## Macaca fascicularis ABCD3 ATP binding cassette subfamily D member 3

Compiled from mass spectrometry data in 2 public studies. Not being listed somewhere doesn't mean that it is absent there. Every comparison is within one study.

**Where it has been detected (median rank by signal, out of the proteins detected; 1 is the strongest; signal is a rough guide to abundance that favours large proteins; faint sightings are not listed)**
* liver [no. 640 of 4300 (1 study)]
* spinal cord [no. 990 of 5200 (1 study)]
* cerebral cortex [no. 1300 of 5300 (1 study)]